## Debaryomyces hansenii proteome at 2.4 M sodium perchlorate compared with no added salt (rows 1–288 of 576)

The halotolerant yeast Debaryomyces hansenii was grown in 2.4 M sodium perchlorate, a chaotropic salt found on Mars, and compared with cultures without added salt. Both were harvested in exponential growth, which took six days in perchlorate against one day without salt. Whole-cell proteins were quantified by label-free data-independent acquisition.

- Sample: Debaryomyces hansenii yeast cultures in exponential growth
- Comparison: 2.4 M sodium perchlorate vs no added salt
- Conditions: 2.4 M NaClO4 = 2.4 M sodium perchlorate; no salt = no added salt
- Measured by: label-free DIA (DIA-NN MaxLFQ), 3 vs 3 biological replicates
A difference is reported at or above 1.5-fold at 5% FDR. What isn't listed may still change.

Of 2132 proteins compared, 290 were higher and 286 lower in “2.4 M NaClO4” than in “no salt”.

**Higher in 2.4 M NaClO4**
Gene,Protein name,Fold,Consistent replicates
DEHA2A01408g,Formate dehydrogenase,110-fold,3/3
DEHA2A12144g,D-arabinitol 2-dehydrogenase [ribulose-forming],18-fold,3/3
DEHA2C02552g,P-type Na(+) transporter,12-fold,3/3
DEHA2C11858g,DEHA2C11858p,10-fold,3/3
DEHA2C02464g,DEHA2C02464p,9.6-fold,3/3
DEHA2B12870g,Protein-lysine N-methyltransferase,7.6-fold,3/3
DEHA2G09108g,P-type Na(+) transporter,6.8-fold,3/3
DEHA2A03542g,Dihydroxyacetone kinase,6.5-fold,3/3
DEHA2E18568g,Phosphoenolpyruvate carboxykinase (ATP),6.2-fold,3/3
DEHA2F01716g,DEHA2F01716p,5.5-fold,3/3
DEHA2A11858g,Candidapepsin,5.5-fold,3/3
DEHA2G19646g,Mitochondrial thiamine pyrophosphate carrier 1,5.4-fold,3/3
DEHA2E13530g,Malate synthase,5.2-fold,3/3
DEHA2E10054g,DEHA2E10054p,4.7-fold,3/3
DEHA2E05148g,DEHA2E05148p,4.5-fold,3/3
DEHA2D09834g,2-dehydropantolactone reductase,4.3-fold,3/3
DEHA2C02376g,Galactose-1-phosphate uridylyltransferase,4.1-fold,3/3
DEHA2D15180g,DEHA2D15180p,4.1-fold,3/3
DEHA2G08602g,"Mannan endo-1,6-alpha-mannosidase",4-fold,3/3
DEHA2E22748g,Isocitrate dehydrogenase,4-fold,3/3
DEHA2A06314g,DEHA2A06314p,4-fold,3/3
DEHA2E02024g,DEHA2E02024p,4-fold,3/3
DEHA2F09372g,Glycerol-3-phosphate dehydrogenase,4-fold,3/3
DEHA2G00726g,"Endo-1,3(4)-beta-glucanase",4-fold,3/3
DEHA2C01562g,DEHA2C01562p,4-fold,3/3
DEHA2F01100g,Fructose-bisphosphatase,3.9-fold,3/3
DEHA2B07458g,Beta-glucosidase,3.9-fold,3/3
ETR1,"Enoyl-[acyl-carrier-protein] reductase 1, mitochondrial",3.9-fold,3/3
DEHA2D12782g,DEHA2D12782p,3.9-fold,3/3
DEHA2C02486g,Galactokinase,3.7-fold,3/3
DEHA2E18436g,DEHA2E18436p,3.7-fold,3/3
DEHA2C03278g,Pheromone-regulated membrane protein 10,3.7-fold,3/3
DEHA2B05522g,Mitochondrial thiamine pyrophosphate carrier 1,3.7-fold,3/3
DEHA2D17996g,"Carnitine O-acetyltransferase, mitochondrial",3.7-fold,3/3
DEHA2G21362g,DEHA2G21362p,3.5-fold,3/3
ICL1,Isocitrate lyase,3.4-fold,3/3
DEHA2B13332g,Phosphoinositide 5-phosphatase,3.4-fold,3/3
DEHA2C10054g,NAD-specific glutamate dehydrogenase,3.4-fold,3/3
DEHA2F00792g,DEHA2F00792p,3.4-fold,3/3
DEHA2B06556g,Succinate-semialdehyde dehydrogenase,3.3-fold,3/3
DEHA2F03806g,Glycine cleavage system P protein,3.3-fold,3/3
DEHA2D10076g,DEHA2D10076p,3.2-fold,3/3
DEHA2A09790g,DEHA2A09790p,3.2-fold,3/3
DEHA2C06886g,Methylmalonate-semialdehyde dehydrogenase (CoA acylating),3.2-fold,3/3
DEHA2D05346g,DEHA2D05346p,3.1-fold,3/3
DEHA2G05016g,DEHA2G05016p,3.1-fold,3/3
DEHA2G17798g,Alpha-mannosidase,3.1-fold,3/3
DEHA2D05434g,DEHA2D05434p,3.1-fold,3/3
DEHA2C03652g,Selenoprotein O,3.1-fold,3/3
DEHA2C02288g,NAD(P)H-hydrate epimerase,3-fold,3/3
POX1,Acyl-coenzyme A oxidase,3-fold,3/3
DEHA2B08888g,DEHA2B08888p,3-fold,3/3
DEHA2A08646g,Peroxisomal hydratase-dehydrogenase-epimerase,2.9-fold,3/3
DEHA2G19602g,DEHA2G19602p,2.9-fold,3/3
DEHA2E08140g,Glycerol-3-phosphate dehydrogenase,2.8-fold,3/3
DEHA2D03916g,Chitin synthase,2.8-fold,3/3
DEHA2C03630g,DEHA2C03630p,2.8-fold,3/3
DEHA2G05962g,Inositol-3-phosphate synthase,2.8-fold,3/3
DEHA2B00572g,DEHA2B00572p,2.7-fold,3/3
DEHA2G15642g,glutamate synthase (NADH),2.7-fold,3/3
DEHA2E01364g,DEHA2E01364p,2.7-fold,3/3
DEHA2C12364g,DEHA2C12364p,2.6-fold,3/3
SFH5,Phosphatidylinositol transfer protein SFH5,2.6-fold,3/3
DEHA2A06754g,DEHA2A06754p,2.6-fold,3/3
DEHA2C13354g,Protein-serine/threonine kinase,2.5-fold,3/3
DEHA2F02970g,DEHA2F02970p,2.5-fold,3/3
DEHA2B15774g,3'-phosphoadenylylsulfate reductase,2.5-fold,3/3
DEHA2E00484g,DEHA2E00484p,2.5-fold,3/3
DEHA2A14388g,DEHA2A14388p,2.5-fold,3/3
DEHA2A01518g,DEHA2A01518p,2.5-fold,3/3
DEHA2F10582g,Catalase,2.4-fold,3/3
DEHA2G10824g,DEHA2G10824p,2.4-fold,3/3
DEHA2F18040g,DEHA2F18040p,2.4-fold,3/3
DEHA2G20482g,Multifunctional fusion protein,2.4-fold,3/3
DEHA2B02618g,Trehalase,2.4-fold,3/3
MDE1,Methylthioribulose-1-phosphate dehydratase,2.4-fold,3/3
DEHA2G14718g,DEHA2G14718p,2.4-fold,3/3
DEHA2E01694g,Alanine--glyoxylate aminotransferase,2.4-fold,3/3
FDC1,Ferulic acid decarboxylase 1,2.4-fold,3/3
DEHA2F18062g,1-phosphatidylinositol-4-phosphate 5-kinase,2.4-fold,3/3
DEHA2A05874g,DEHA2A05874p,2.4-fold,3/3
DEHA2F05962g,Gamma-glutamylcyclotransferase,2.4-fold,3/3
DEHA2C16214g,Chitin biosynthesis protein CHS5,2.3-fold,3/3
DEHA2E16104g,DEHA2E16104p,2.3-fold,3/3
DEHA2E18348g,Mitogen-activated protein kinase,2.3-fold,3/3
DEHA2A13838g,DEHA2A13838p,2.3-fold,3/3
DEHA2D12254g,Mannosyl-oligosaccharide glucosidase,2.2-fold,3/3
DEHA2B07612g,Allantoicase,2.2-fold,3/3
DEHA2E14234g,DEHA2E14234p,2.2-fold,3/3
DEHA2D06930g,"alpha-1,2-Mannosidase",2.2-fold,3/3
RGI1,Respiratory growth induced protein 1,2.2-fold,3/3
DEHA2E22198g,DEHA2E22198p,2.2-fold,3/3
DEHA2D13244g,DEHA2D13244p,2.2-fold,3/3
DEHA2F06710g,DEHA2F06710p,2.2-fold,3/3
DEHA2E01804g,DEHA2E01804p,2.2-fold,3/3
DEHA2F02904g,DEHA2F02904p,2.2-fold,2/2
DEHA2B13640g,DEHA2B13640p,2.2-fold,3/3
DEHA2E17270g,D-lactate dehydratase,2.2-fold,3/3
DEHA2A06160g,DEHA2A06160p,2.2-fold,3/3
DEHA2B06424g,DEHA2B06424p,2.2-fold,3/3
DEHA2A09218g,DEHA2A09218p,2.2-fold,3/3
DEHA2G02354g,DEHA2G02354p,2.1-fold,3/3
DEHA2F13002g,DEHA2F13002p,2.1-fold,3/3
DEHA2E18282g,acetyl-CoA C-acyltransferase,2.1-fold,3/3
DEHA2C16896g,non-specific serine/threonine protein kinase,2.1-fold,3/3
DEHA2G06798g,DEHA2G06798p,2.1-fold,3/3
DEHA2G02222g,D-fructose-6-phosphate amidotransferase,2.1-fold,3/3
DEHA2D13310g,DEHA2D13310p,2.1-fold,3/3
PEX6,Peroxisomal ATPase PEX6,2.1-fold,3/3
RRD2,Serine/threonine-protein phosphatase 2A activator 2,2.1-fold,3/3
DEHA2F21648g,DEHA2F21648p,2.1-fold,3/3
DEHA2G24354g,UDP-N-acetylglucosamine diphosphorylase,2-fold,3/3
DEHA2B02420g,Citrulline--aspartate ligase,2-fold,3/3
DEHA2C07502g,DEHA2C07502p,2-fold,3/3
DEHA2D00990g,DEHA2D00990p,2-fold,3/3
NPL4,Nuclear protein localization protein 4,2-fold,3/3
SQS1,Protein SQS1,2-fold,3/3
MCA1,Metacaspase-1,2-fold,3/3
DEHA2B08646g,DEHA2B08646p,2-fold,3/3
DEHA2F13046g,Epsilon-trimethyllysine 2-oxoglutarate dioxygenase,2-fold,3/3
DEHA2G05522g,DEHA2G05522p,2-fold,3/3
DEHA2F01364g,Pyridoxal 5'-phosphate synthase (glutamine hydrolyzing),2-fold,3/3
DEHA2G24684g,DEHA2G24684p,2-fold,3/3
DEHA2A07700g,DEHA2A07700p,2-fold,3/3
DEHA2B10846g,DEHA2B10846p,2-fold,3/3
ISN1,IMP-specific 5'-nucleotidase 1,2-fold,3/3
DEHA2C12936g,Ubiquitinyl hydrolase 1,1.9-fold,3/3
DEHA2G13904g,Protein kinase C,1.9-fold,3/3
DEHA2B01144g,DEHA2B01144p,1.9-fold,3/3
DEHA2F21912g,DEHA2F21912p,1.9-fold,3/3
DEHA2G24310g,Glycerol kinase,1.9-fold,3/3
DEHA2G10494g,Ubiquitin carboxyl-terminal hydrolase 2,1.9-fold,3/3
DEHA2E04664g,DEHA2E04664p,1.9-fold,3/3
DEHA2D11308g,Endoplasmic reticulum transmembrane protein,1.9-fold,3/3
DEHA2G14432g,DEHA2G14432p,1.9-fold,3/3
DEHA2B02024g,Tafazzin family protein,1.9-fold,3/3
DEHA2B02596g,Malate dehydrogenase,1.9-fold,3/3
DEHA2D06402g,Dolichyl-phosphate-mannose--protein mannosyltransferase,1.9-fold,3/3
DEHA2E12804g,Adenylyl-sulfate kinase,1.9-fold,3/3
DEHA2B08008g,Glucosidase II subunit alpha,1.9-fold,3/3
GLN1,Glutamine synthetase,1.9-fold,3/3
DEHA2E17292g,DEHA2E17292p,1.9-fold,3/3

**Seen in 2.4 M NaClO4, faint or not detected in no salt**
Gene name,Protein name,Replicates detected
DEHA2C11528g,"1,3-beta-glucanosyltransferase",3/3
EFM5,Protein-lysine N-methyltransferase EFM5,3/3
DEHA2F16412g,DEHA2F16412p,3/3

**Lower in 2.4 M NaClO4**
Symbol,Protein,Fold,Consistent replicates
HEM1,"5-aminolevulinate synthase, mitochondrial",13-fold,3/3
DEHA2D18920g,DEHA2D18920p,8.1-fold,3/3
DEHA2B15840g,DEHA2B15840p,7-fold,3/3
DEHA2E04642g,DEHA2E04642p,4.7-fold,3/3
DEHA2G14300g,Squalene epoxidase,4.3-fold,3/3
DEHA2E14542g,DEHA2E14542p,3.9-fold,3/3
DEHA2E12650g,Exocyst complex component SEC5,3.9-fold,3/3
DEHA2G24816g,Nitric oxide dioxygenase,3.5-fold,3/3
DEHA2G05346g,DEHA2G05346p,3.2-fold,3/3
DEHA2G25014g,Nitric oxide dioxygenase,3.2-fold,3/3
DEHA2D16786g,Found in mitochondrial proteome protein 38,2.8-fold,3/3
DEHA2F15246g,DEHA2F15246p,2.8-fold,3/3
DEHA2G23716g,Protein SDA1,2.7-fold,3/3
DEHA2C14300g,DEHA2C14300p,2.7-fold,3/3
DEHA2E08734g,DEHA2E08734p,2.7-fold,2/2
DEHA2C02354g,Methyltransferase-like protein,2.6-fold,3/3
DEHA2B09702g,Aminopeptidase,2.6-fold,3/3
DEHA2D14608g,DEHA2D14608p,2.6-fold,3/3
DEHA2F09834g,Ribosome biogenesis regulatory protein,2.6-fold,3/3
DEHA2D06204g,Nucleolar complex-associated protein 3,2.6-fold,3/3
DEHA2C05236g,Aspartate transaminase,2.6-fold,3/3
DEHA2G15400g,Leukotriene A(4) hydrolase,2.5-fold,3/3
DEHA2F24266g,DEHA2F24266p,2.5-fold,3/3
DEHA2G02640g,DEHA2G02640p,2.5-fold,3/3
DEHA2F03872g,Acyl-CoA desaturase,2.4-fold,3/3
DEHA2A11704g,Small ribosomal subunit protein uS13m,2.4-fold,3/3
DEHA2E01474g,Nucleolar GTP-binding protein 2,2.4-fold,3/3
DEHA2E04026g,DEHA2E04026p,2.4-fold,3/3
DEHA2C13596g,DEHA2C13596p,2.4-fold,3/3
RLP7,Ribosome biogenesis protein RLP7,2.4-fold,3/3
DPH5,Diphthine methyl ester synthase,2.4-fold,3/3
DEHA2E21120g,DEHA2E21120p,2.4-fold,3/3
DEHA2B03366g,DEHA2B03366p,2.4-fold,2/2
DEHA2D07568g,NADH:ubiquinone reductase (non-electrogenic),2.4-fold,3/3
DEHA2F08030g,DEHA2F08030p,2.3-fold,3/3
BFR2,Protein BFR2,2.3-fold,3/3
DEHA2A04532g,DEHA2A04532p,2.3-fold,3/3
SPB1,AdoMet-dependent rRNA methyltransferase SPB1,2.3-fold,3/3
DEHA2C06182g,Ribosome production factor 2 homolog,2.3-fold,3/3
DBP3,ATP-dependent RNA helicase DBP3,2.3-fold,3/3
DEHA2D10824g,DEHA2D10824p,2.2-fold,3/3
DEHA2F08294g,DEHA2F08294p,2.2-fold,3/3
DEHA2A08800g,Plasma membrane ATPase,2.2-fold,3/3
DEHA2C09196g,DEHA2C09196p,2.2-fold,3/3
DEHA2A07414g,5-methyltetrahydropteroyltriglutamate--homocysteine S-methyltransferase,2.2-fold,3/3
PNS1,Protein PNS1,2.2-fold,3/3
EFG1,rRNA-processing protein EFG1,2.2-fold,3/3
DEHA2A05720g,DEHA2A05720p,2.2-fold,3/3
DEHA2F25498g,DEHA2F25498p,2.2-fold,3/3
DEHA2E08624g,Glycerol-3-phosphate dehydrogenase,2.2-fold,3/3
DEHA2B11242g,DEHA2B11242p,2.2-fold,3/3
DEHA2B14344g,DEHA2B14344p,2.2-fold,3/3
DEHA2B15708g,DEHA2B15708p,2.1-fold,3/3
DRS1,ATP-dependent RNA helicase DRS1,2.1-fold,3/3
DEHA2D05676g,DEHA2D05676p,2.1-fold,3/3
DEHA2A02882g,DEHA2A02882p,2.1-fold,3/3
DEHA2E09746g,uracil phosphoribosyltransferase,2.1-fold,3/3
DEHA2G07238g,DEHA2G07238p,2.1-fold,3/3
DEHA2C16786g,U three protein 23,2.1-fold,3/3
BRO1,Vacuolar protein-sorting protein BRO1,2.1-fold,3/3
DEHA2G13508g,DEHA2G13508p,2.1-fold,3/3
DEHA2F16390g,DEHA2F16390p,2.1-fold,3/3
DEHA2E10296g,DEHA2E10296p,2.1-fold,3/3
DEHA2G09768g,Large ribosomal subunit protein mL50,2.1-fold,3/3
DEHA2D13112g,DEHA2D13112p,2.1-fold,3/3
GLC3,"1,4-alpha-glucan-branching enzyme",2.1-fold,3/3
DEHA2D08866g,DNA-directed RNA polymerase,2.1-fold,3/3
DEHA2G09790g,DEHA2G09790p,2.1-fold,3/3
DEHA2F21054g,Nucleolar protein 2,2.1-fold,3/3
DEHA2D15950g,Nucleolar GTP-binding protein 1,2-fold,3/3
DEHA2F01188g,DEHA2F01188p,2-fold,3/3
DEHA2F01848g,Protein MAK16,2-fold,3/3
GUA1,GMP synthase [glutamine-hydrolyzing],2-fold,3/3
FES1,Hsp70 nucleotide exchange factor FES1,2-fold,3/3
NSA2,Ribosome biogenesis protein NSA2,2-fold,3/3
DEHA2C04334g,60S ribosome subunit biogenesis protein NIP7,2-fold,3/3
DEHA2G19844g,DEHA2G19844p,2-fold,3/3
DEHA2G01826g,DEHA2G01826p,2-fold,3/3
ROK1,ATP-dependent RNA helicase ROK1,2-fold,3/3
DEHA2A13684g,DEHA2A13684p,2-fold,3/3
ARX1,Probable metalloprotease ARX1,2-fold,3/3
DEHA2G04268g,DEHA2G04268p,2-fold,3/3
DEHA2D07040g,Urea amidolyase,2-fold,3/3
TRM13,tRNA:m(4)X modification enzyme TRM13,2-fold,3/3
DEHA2G18348g,DEHA2G18348p,2-fold,3/3
DEHA2F08514g,Homocitrate synthase,2-fold,3/3
DEHA2B08184g,Endonuclease,1.9-fold,3/3
DEHA2C09152g,Pyruvate dehydrogenase E1 component subunit beta,1.9-fold,3/3
DEHA2F26554g,Amidophosphoribosyltransferase,1.9-fold,3/3
DEHA2G18854g,"Lipoyl synthase, mitochondrial",1.9-fold,3/3
ERB1,Ribosome biogenesis protein ERB1,1.9-fold,3/3
DEHA2E14212g,S-adenosylmethionine synthase,1.9-fold,3/3
NOP14,Probable nucleolar complex protein 14,1.9-fold,3/3
DEHA2F19228g,Ribonucloprotein,1.9-fold,3/3
DEHA2G17688g,DEHA2G17688p,1.9-fold,3/3
DEHA2G22286g,Histidine kinase,1.9-fold,3/3
HAS1,ATP-dependent RNA helicase HAS1,1.9-fold,3/3
DEHA2E14146g,KRR1 small subunit processome component,1.9-fold,3/3
TRM82,tRNA (guanine-N(7)-)-methyltransferase non-catalytic subunit TRM82,1.9-fold,3/3
NOP12,Nucleolar protein 12,1.9-fold,3/3
DEHA2G12870g,Pyruvate dehydrogenase E1 component subunit alpha,1.9-fold,3/3
SNU13,13 kDa ribonucleoprotein-associated protein,1.9-fold,3/3
DEHA2A03476g,DEHA2A03476p,1.9-fold,3/3
APT1,Adenine phosphoribosyltransferase,1.9-fold,3/3
NOP7,Pescadillo homolog,1.9-fold,3/3
TRM7,Putative tRNA (cytidine(32)/guanosine(34)-2'-O)-methyltransferase,1.8-fold,3/3
DBP10,ATP-dependent RNA helicase DBP10,1.8-fold,3/3
DEHA2A05654g,Acetyltransferase component of pyruvate dehydrogenase complex,1.8-fold,3/3
DEHA2B00924g,DEHA2B00924p,1.8-fold,3/3
DEHA2G23166g,DEHA2G23166p,1.8-fold,3/3
DEHA2A13134g,DEHA2A13134p,1.8-fold,3/3
DEHA2B01122g,DEHA2B01122p,1.8-fold,3/3
DEHA2A04862g,"Succinate dehydrogenase assembly factor 4, mitochondrial",1.8-fold,3/3
DEHA2F22176g,DEHA2F22176p,1.8-fold,3/3
DEHA2B08822g,DEHA2B08822p,1.8-fold,3/3
DEHA2F12012g,malate dehydrogenase (oxaloacetate-decarboxylating),1.8-fold,3/3
DEHA2B08140g,Fatty acid synthase subunit beta,1.8-fold,3/3
DEHA2A00880g,U3 small nucleolar ribonucleoprotein protein MPP10,1.8-fold,3/3
EGD1,Nascent polypeptide-associated complex subunit beta,1.8-fold,3/3
DEHA2C04070g,Found in mitochondrial proteome protein 38,1.8-fold,3/3
KEX1,Pheromone-processing carboxypeptidase KEX1,1.8-fold,3/3
DEHA2F13156g,Glucose-6-phosphate isomerase,1.8-fold,3/3
DEHA2E19580g,Ribosome assembly factor mrt4,1.8-fold,3/3
DEHA2D15994g,DEHA2D15994p,1.8-fold,3/3
DEHA2E18414g,Formyltetrahydrofolate synthetase,1.8-fold,3/3
DEHA2F10670g,ATP-dependent RNA helicase,1.8-fold,2/2
DEHA2G21032g,alcohol dehydrogenase,1.8-fold,3/3
DEHA2G13068g,Methionine aminopeptidase,1.8-fold,3/3
DEHA2B02090g,DEHA2B02090p,1.8-fold,3/3
DEHA2F16544g,DEHA2F16544p,1.8-fold,3/3
DEHA2B10032g,Fatty acid synthase subunit alpha,1.8-fold,3/3
TPI1,Triosephosphate isomerase,1.8-fold,3/3
DEHA2C08954g,Ribosome assembly protein 4,1.8-fold,3/3
DEHA2F18172g,DEHA2F18172p,1.8-fold,3/3
DEHA2E00836g,L-lactate dehydrogenase (cytochrome),1.8-fold,3/3
MBF1,Multiprotein-bridging factor 1,1.8-fold,3/3
TIM54,Mitochondrial import inner membrane translocase subunit TIM54,1.8-fold,3/3
DEHA2C12342g,DEHA2C12342p,1.8-fold,3/3
DEHA2E17864g,DEHA2E17864p,1.8-fold,3/3
DEHA2B05412g,DEHA2B05412p,1.8-fold,3/3
DEHA2F04070g,DEHA2F04070p,1.8-fold,3/3

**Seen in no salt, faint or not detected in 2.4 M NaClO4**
Gene,Description,Replicates detected
DEHA2D10120g,DEHA2D10120p,3/3
DEHA2C03476g,DEHA2C03476p,3/3

Besides a very large rise in formate dehydrogenase, gluconeogenic and glyoxylate-cycle enzymes increase (phosphoenolpyruvate carboxykinase, malate synthase, fructose-bisphosphatase), as does glycerol-3-phosphate dehydrogenase of glycerol synthesis. Cell-wall remodelling enzymes such as endo-1,3(4)-beta-glucanase and mannan endo-1,6-alpha-mannosidase rise, and a 1,3-beta-glucanosyltransferase is detected only in perchlorate. Ribosome-biogenesis factors (ERB1, RRP5, NOC3, SDA1) and mitochondrial 5-aminolevulinate synthase fall, consistent with much slower growth.